# Os06g0715500 (Translocon-associated protein subunit alpha), Oryza sativa [A3BFE4]

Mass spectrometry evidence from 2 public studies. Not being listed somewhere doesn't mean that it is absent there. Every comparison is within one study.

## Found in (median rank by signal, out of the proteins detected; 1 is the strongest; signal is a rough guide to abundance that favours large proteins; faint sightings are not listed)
- seed — no. 1500 of 6000 (1 study)
- leaf — no. 4500 of 7700 (2 studies, 4300 to 4800)

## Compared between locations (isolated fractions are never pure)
- seed vs leaf, in Oryza sativa: 3.9-fold higher (n=3)